**BMP 20:3_22:6**

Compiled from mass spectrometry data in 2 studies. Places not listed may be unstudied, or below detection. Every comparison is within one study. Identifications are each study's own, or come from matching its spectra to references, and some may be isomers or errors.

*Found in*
- adrenal gland (Mus musculus)	1 study
- ear skin (Mus musculus)	1 study

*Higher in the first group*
- Spade vs wild type at 10 weeks — ear skin of mice at 10 weeks of age — 2.9x (n=3)